## EXOSC9 – Exosome complex component RRP45, Homo sapiens (entries 1 to 228 of 684)

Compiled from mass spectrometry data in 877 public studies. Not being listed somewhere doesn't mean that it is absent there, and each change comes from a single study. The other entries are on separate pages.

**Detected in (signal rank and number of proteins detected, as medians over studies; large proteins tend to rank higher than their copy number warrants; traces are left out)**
  Flp-In T-REx 293 cells | #690 of 8300 (1 study)
  hESC-derived organoids | #760 of 7200 (1 study)
  lymphoma cell lines | #940 of 9100 (1 study)
  OV81.2 cells | #1100 of 7200 (1 study)
  IMR-90 cells | #1100 of 7500 (1 study)
  glioma stem cells | #1100 of 7000 (3 studies, 510 to 1700)
  CD4+ T cells | #1200 of 7700 (3 studies, 1200 to 2000)
  neural stem cells | #1300 of 8400 (2 studies, 1200 to 1400)
  A2780 cells | #1200 of 7300 (3 studies, 1200 to 1500)
  SK-MEL-147 cells | #1300 of 8000 (1 study)
  neural progenitor cells | #1300 of 6500 (4 studies, 930 to 2300)
  B-ALL cells | #700 of 1800 (1 study)
  HMC3 cells | #1500 of 8100 (2 studies, 1100 to 1800)
  embryoid bodies | #1400 of 7200 (1 study)
  ES-2 cells | #1200 of 4800 (1 study)
  pluripotent stem cells | #1300 of 5600 (1 study)
  HEK293 Flp-In cells | #1600 of 8400 (1 study)
  A375R cells | #1300 of 5600 (1 study)
  Ewing sarcoma xenograft tumors (Homo sapiens with Mus musculus) | #1300 of 5600 (1 study)
  trophectoderm-like cells | #1600 of 8600 (1 study)
  K562 cells | #1400 of 5900 (23 studies, middle half 1200 to 1800)
  SF188 cells | #940 of 2800 (1 study)
  Flp-In 293 cells | #1600 of 7700 (1 study)
  IGROV1 cells | #1300 of 5200 (1 study)
  OV231 cells | #1500 of 7200 (1 study)
  TIG-3 cells | #1500 of 6700 (1 study)
  BLM cells | #1600 of 7700 (1 study)
  HCT-15 cells | #1400 of 5400 (1 study)
  BE(2)-C cells | #1400 of 5400 (2 studies, 1100 to 1600)
  A549 cells (Homo sapiens with Simian adenovirus Y25 with Severe acute respiratory syndrome coronavirus 2) | #1500 of 6400 (1 study)
  induced pluripotent stem cells | #1700 of 7500 (16 studies, middle half 1500 to 2100)
  LN-229 cells | #1000 of 2900 (1 study)
  A673 cells | #1500 of 5900 (2 studies, 1200 to 1800)
  1321N1 cells | #2000 of 11000 (1 study)
  DU145 cells | #1500 of 6200 (2 studies, 1500 to 1600)
  T24 cells | #1500 of 5700 (3 studies, 1400 to 1900)
  LUHMES cells | #1400 of 4700 (2 studies, 1300 to 1500)
  colon cancer cells | #1600 of 6100 (1 study)
  MelJuSo cells | #1400 of 5000 (2 studies, 1200 to 1700)
  KM12SM cells | #1600 of 6700 (1 study)
  AC16 cells | #1600 of 6500 (2 studies, 1600 to 1700)
  MFM223 and MDA-MB-231 cells | #1700 of 6900 (1 study)
  KM12 cells | #1700 of 6700 (1 study)
  OVCAR-8 cells | #1600 of 6300 (2 studies, 1500 to 1800)
  embryonic stem cells | #1700 of 7100 (6 studies, 1500 to 2400)
  low-grade serous ovarian cancer cells | #1200 of 3400 (1 study)
  SW480 cells | #1800 of 6900 (7 studies, 1100 to 3500)
  hTERT RPE-1 cells | #1800 of 7100 (3 studies, 1700 to 3600)
  iPSC-derived midbrain progenitor cells | #1800 of 6700 (1 study)
  PSN1 cells | #2000 of 8900 (1 study)
  mammary epithelial and breast cancer cell lines | #1400 of 4300 (1 study)
  cancer cell lines | #1800 of 6600 (1 study)
  A431 cells | #1900 of 7900 (3 studies, 1300 to 2100)
  LS180 cells | #2300 of 11000 (1 study)
  MEG-01 cells | #1900 of 7300 (2 studies, 1600 to 2100)
  LM2 cells | #1900 of 7400 (1 study)
  HT-29 cells | #1900 of 7500 (5 studies, 1800 to 2100)
  HEK293 cells | #1700 of 6000 (46 studies, middle half 1300 to 2100)
  NCI-H292 cells | #1700 of 6000 (1 study)
  HAP1 cells | #1900 of 7000 (12 studies, middle half 1600 to 2100)
  HD-MB03 cells | #1500 of 4300 (2 studies, 1300 to 1700)
  SK-N-BE(2) cells | #1800 of 6600 (2 studies, 1700 to 2000)
  H460 cells | #1600 of 4800 (2 studies, 1200 to 1900)
  EGI-1 cells | #1700 of 5800 (1 study)
  SK-MEL-2 cells | #1900 of 6600 (1 study)
  U-87 MG cells | #2000 of 7900 (2 studies, 1800 to 2300)
  Jurkat cells | #1800 of 6200 (17 studies, middle half 1500 to 2200)
  RKO cells | #1800 of 5900 (7 studies, 580 to 2400)
  pancreatic cancer cells | #1800 of 6300 (3 studies, 1200 to 2800)
  T-REx-293 cells | #2000 of 7100 (2 studies, 1700 to 2200)
  HEK293T cells | #1700 of 5500 (41 studies, middle half 1500 to 2000)
  1BR3-hTERT cells | #2000 of 7400 (1 study)
  NALM-6 cells | #2100 of 8100 (1 study)
  C-33 A cells | #870 of 1400 (1 study)
  cervical squamous cell carcinoma cells | #1900 of 6300 (1 study)
  OVCAR-3 cells | #2200 of 8700 (2 studies, 2100 to 2300)
  double-positive cells | #1800 of 5800 (1 study)
  SH-SY5Y cells | #2100 of 7500 (13 studies, middle half 1800 to 2600)
  SW620 cells | #2000 of 6700 (4 studies, 1900 to 2500)
  T2 cells | #1700 of 4700 (1 study)
  ARPE-19 cells | #2200 of 8300 (1 study)
  N/TERT-1 keratinocytes | #2000 of 6900 (1 study)
  SaOS-2 cells | #1800 of 5400 (2 studies, 1300 to 2300)
  RPMI-8226 cells | #1900 of 6200 (2 studies, 1700 to 2100)
  KBM-7 cells | #2100 of 7500 (1 study)
  neurons | #1900 of 5800 (1 study)
  LNCaP AI cells | #2000 of 6700 (1 study)
  NCI-H1975 cells | #2200 of 7900 (1 study)
  KM12C cells | #2000 of 6800 (1 study)
  OCI cells | #1300 of 2900 (1 study)
  Huh7 cells (Homo sapiens with Severe acute respiratory syndrome coronavirus 2) | #2200 of 7600 (1 study)
  HUVEC-CS cells | #1900 of 5900 (1 study)
  H1299 cells | #2100 of 7300 (3 studies, 1700 to 3600)
  A375 cells | #1900 of 6000 (12 studies, middle half 1600 to 2300)
  MO3.13 cells | #1000 of 1700 (3 studies, 830 to 1600)
  prostate cancer cells | #2300 of 8400 (2 studies, 1900 to 2600)
  RD cells | #2200 of 7700 (2 studies, 2000 to 2400)
  CD8+ CAR-T cells | #2000 of 6400 (1 study)
  HL-60 cells | #1700 of 4600 (6 studies, 840 to 2900)
  iPSC-derived astrocytes (Homo sapiens with JC polyomavirus) | #2200 of 7600 (1 study)
  SK-N-BE(2)-C cells | #1700 of 4700 (1 study)
  U2OS cells | #1900 of 5400 (17 studies, middle half 1600 to 2200)
  LM3 cells | #1800 of 5300 (1 study)
  293T cells | #1900 of 5400 (2 studies, 1500 to 2200)
  HCT116 cells | #1900 of 5600 (30 studies, middle half 1600 to 2200)
  HLE-B3 cells | #1700 of 4600 (1 study)
  iPSC-derived neural cells | #2300 of 8300 (1 study)
  cultured breast cell line | #2100 of 6900 (1 study)
  MCF-7 cells | #2000 of 5900 (21 studies, middle half 1600 to 2500)
  cholangiocytes | #2200 of 7500 (1 study)
  293T cells (Homo sapiens with Severe acute respiratory syndrome coronavirus 2) | #2200 of 7600 (1 study)
  SK-N-SH cells (Homo sapiens with Severe acute respiratory syndrome coronavirus 2) | #1800 of 4600 (1 study)
  GSC456 glioblastoma stem cells | #2200 of 7000 (1 study)
  imBMEP-A cells | #1500 of 3500 (1 study)
  MV4-11 cells | #2100 of 6300 (6 studies, 1600 to 3000)
  Kasumi-1 cells | #1700 of 4500 (3 studies, 1300 to 2600)
  SNU-C5 cells (Homo sapiens with Escherichia coli) | #2500 of 9100 (1 study)
  MKL-1 cells (Homo sapiens with Merkel cell polyomavirus) | #1600 of 3900 (1 study)
  MCF10A cells | #2100 of 6300 (7 studies, 1600 to 3900)
  JeKo-1 cells | #1900 of 5500 (1 study)
  MOLM-13 cells | #2000 of 5800 (3 studies, 630 to 2600)
  JHOC-5 cells | #2200 of 6900 (2 studies, 1700 to 2700)
  iPSC-derived cardiomyocyte differentiation culture | #1700 of 4400 (1 study)
  LNCaP cells | #2100 of 6100 (6 studies, 1800 to 2500)
  CD8+ T cells | #1500 of 2900 (1 study)
  NIH:OVCAR-3 cells | #1900 of 4900 (1 study)
  SNU-C5 cells | #2400 of 8000 (1 study)
  MDA-MB-231 cells | #1900 of 4700 (32 studies, middle half 1600 to 2300)
  HepG2 cells | #2100 of 6200 (19 studies, middle half 2000 to 2800)
  OCI-AML2 cells | #2000 of 5200 (2 studies, 1600 to 2300)
  WaGa cells (Homo sapiens with Merkel cell polyomavirus) | #1800 of 4200 (1 study)
  OMM2.3 cells | #1600 of 3300 (1 study)
  AML blasts | #2100 of 5800 (2 studies, 1600 to 2600)
  A549 cells (Homo sapiens with Influenza B virus) | #2000 of 5300 (1 study)
  BT12 cells | #1300 of 2400 (1 study)
  CHME3 cells | #1700 of 3800 (1 study)
  epithelium overlying fibroblastic foci | #1400 of 2500 (1 study)
  Caco-2 cells | #2100 of 5700 (4 studies, 1800 to 3400)
  HT-1080 cells | #2000 of 5000 (5 studies, 1600 to 2200)
  KYSE-270 cells | #2500 of 8300 (1 study)
  PC-3 and PC-3M cells | #1400 of 2600 (1 study)
  DKFZ-BT40 cells | #2100 of 5600 (1 study)
  THP-1 cells | #2000 of 5100 (15 studies, middle half 1700 to 2400)
  H9 embryonic stem cells | #1900 of 4600 (1 study)
  Burkitt lymphoma tumor | #2000 of 4900 (1 study)
  LPS141 cells | #2300 of 6600 (1 study)
  cultured cancer cells | #2600 of 8300 (1 study)
  skeletal muscle | #2000 of 5100 (1 study)
  H441 cells | #2500 of 7600 (3 studies, 1500 to 2700)
  THP-1 cells (Homo sapiens with Semliki Forest virus) | #2000 of 4900 (1 study)
  hematopoietic stem cells | #1700 of 3500 (1 study)
  KM12L4a cells | #2200 of 5600 (1 study)
  Huh7 xenograft tumor (Homo sapiens with Mus musculus) | #1900 of 4400 (1 study)
  PEO1 cells | #2300 of 6300 (1 study)
  iPS cells | #1800 of 3800 (4 studies, 1800 to 2800)
  internal thoracic artery endothelial cells | #1600 of 3000 (1 study)
  SW1463 cells | #2700 of 8600 (1 study)
  HMy2.C1R cells | #2500 of 7700 (1 study)
  choroid plexus organoids | #2300 of 6300 (1 study)
  SK-N-BE(2) cells (Homo sapiens with Human alphaherpesvirus 3) | #2200 of 5600 (1 study)
  MIA PaCa-2 cells | #2300 of 6100 (8 studies, middle half 2000 to 2400)
  epidermis | #1500 of 2600 (1 study)
  KG-1a cells | #2200 of 6000 (1 study)
  SUM159PT cells | #2200 of 5600 (5 studies, 1200 to 3000)
  Huh7 cells | #2500 of 7400 (9 studies, middle half 2100 to 3200)
  A549 cells (Homo sapiens with Influenza A virus) | #2400 of 7100 (4 studies, 1600 to 2600)
  Huh-7 Lunet cells | #1500 of 2700 (1 study)
  OPM-2 cells | #2600 of 8100 (1 study)
  SUP-T1 cells | #1500 of 2700 (2 studies, 1100 to 1900)
  SKM-1 cells | #2300 of 6000 (1 study)
  chronic lymphocytic leukemia cells | #1800 of 3800 (3 studies, 1700 to 1900)
  PeTa cells | #1800 of 3700 (1 study)
  AML cells | #2300 of 5800 (4 studies, 1700 to 2400)
  patient-derived tumoroids | #2400 of 6600 (1 study)
  OVSAHO cells | #2100 of 5000 (1 study)
  gastric cancer cell lines | #2600 of 7500 (1 study)
  MD55A3 cells | #2600 of 7700 (1 study)
  glioblastoma cells | #2500 of 6800 (4 studies, 1400 to 4100)
  iPSC-derived cardioids | #2000 of 4600 (1 study)
  HBLAK cells | #1500 of 2400 (1 study)
  DKFZ-BT66 cells | #2300 of 5700 (1 study)
  Panc-1 cells | #2500 of 6600 (5 studies, 1800 to 3100)
  A549 cells (Homo sapiens with Human adenovirus C serotype 5) | #2300 of 5600 (1 study)
  neuroepithelial stem cells | #1700 of 3200 (1 study)
  OCI-AML5 cells | #2300 of 5900 (1 study)
  HFFF-TERT fibroblasts (Homo sapiens with Vaccinia virus) | #2600 of 6900 (2 studies, 2200 to 2900)
  LX-2 cells | #2600 of 7300 (2 studies, 2100 to 3200)
  AMO-1 cells | #2200 of 5300 (1 study)
  U251 cells | #2500 of 6600 (2 studies, 1800 to 3200)
  UM-UC-3 cells | #2000 of 4100 (2 studies, 1900 to 2100)
  DLD-1 cells | #2100 of 4600 (7 studies, 1300 to 2600)
  peripheral blood leukocytes | #2000 of 4100 (1 study)
  SIG-M5 cells | #2400 of 5800 (1 study)
  RH36 cells | #2000 of 4300 (1 study)
  medulloblastoma tumor | #2800 of 8300 (1 study)
  LP-1 cells | #2800 of 8100 (1 study)
  NB1 cells | #2800 of 8300 (2 studies, 2100 to 3600)
  1411H cells | #1400 of 2100 (1 study)
  22Rv1 cells | #2200 of 5200 (7 studies, 1500 to 3300)
  MOLT-4 cells | #2300 of 5600 (2 studies, 1900 to 2700)
  lung adenocarcinoma cells | #2600 of 7100 (2 studies, 2000 to 3300)
  peripheral blood leukemia cells | #2300 of 5600 (3 studies, 2200 to 2500)
  SU.86.86 cells | #2800 of 7900 (1 study)
  QBI-293 cells | #2600 of 7000 (1 study)
  MEL202 R625G-DEG cells | #2800 of 7900 (1 study)
  brain organoids (Homo sapiens with Oropouche virus) | #2300 of 5200 (1 study)
  NCI-H660 cells | #3000 of 9500 (1 study)
  BJ-5ta cells | #2500 of 6400 (1 study)
  AGS cells | #2300 of 5300 (3 studies, 2200 to 2500)
  U1 cells (Homo sapiens with Human immunodeficiency virus 1) | #2500 of 6400 (1 study)
  jejunal mucosa | #2500 of 6400 (1 study)
  iPSC-derived cardiomyocytes | #2500 of 6200 (5 studies, 2000 to 3500)
  EA.hy926 cells | #2800 of 7900 (2 studies, 2300 to 3300)
  Ramos cells | #2100 of 4500 (5 studies, 1400 to 4400)
  A549 cells | #2600 of 6500 (24 studies, middle half 2100 to 2700)
  MUTZ-3 cells | #2000 of 4200 (1 study)
  HFFF-TERT fibroblasts | #2600 of 6900 (2 studies, 2300 to 3000)
  T cells | #2100 of 4200 (4 studies, 1500 to 2400)
  SW1710 cells | #1600 of 2500 (1 study)
  mobilized peripheral blood CD34+ cells | #2900 of 8300 (1 study)
  NCH82 cells | #1600 of 2600 (1 study)
  HSMM-C3 cells | #2100 of 4100 (1 study)
  Merkel cell carcinoma xenograft tumor (Homo sapiens with Mus musculus) | #3400 of 11000 (1 study)
  breast tumor | #2200 of 4600 (3 studies, 1900 to 3200)
  melanoma | #2800 of 7300 (3 studies, 970 to 3100)
  iPSC-derived neuronal cells | #2800 of 7600 (1 study)
  NB4 cells | #2500 of 6000 (1 study)
  MDA-MB-231-LM2 cells | #2500 of 5600 (1 study)